# Folate species in mouse erythroleukemia (MEL) cells after eight days of folate restriction

Here, mouse MEL erythroleukemia cells held for eight days in RPMI containing 100 nM folic acid are compared with cells kept throughout at 2,000 nM. Once inside the cell, folic acid is reduced to tetrahydrofolate, which shuttles one-carbon units into purine, thymidylate and methionine synthesis. The work models the mild folate deficiency that underlies megaloblastic anemia.

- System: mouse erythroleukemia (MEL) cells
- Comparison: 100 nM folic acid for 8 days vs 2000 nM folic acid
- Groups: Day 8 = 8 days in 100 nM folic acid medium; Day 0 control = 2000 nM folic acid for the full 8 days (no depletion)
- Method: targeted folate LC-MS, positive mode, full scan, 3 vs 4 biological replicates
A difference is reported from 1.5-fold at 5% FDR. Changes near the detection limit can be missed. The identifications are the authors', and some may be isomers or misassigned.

Of 6 compounds tested, none was higher and 6 lower in “Day 8” than in “Day 0 control”.

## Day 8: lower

| Name | Fold |
| --- | --- |
| Tetrahydrofolic acid | 65× |
| 5-Methyltetrahydrofolate | 60× |
| 10-Formyltetrahydrofolic acid | 32× |
| 5-Formyltetrahydrofolic acid | 32× |
| 5,10-Methylenetetrahydrofolic acid | 21× |
| Folic acid | 15× |

After eight days, tetrahydrofolate and 5-methyl-THF are down about 60- to 65-fold, the deepest losses among the folates measured. Oxidized folic acid falls the least, about 15-fold. The 5- and 10-formyl-THF values are nearly identical, and since the two share a mass they may not be fully resolved.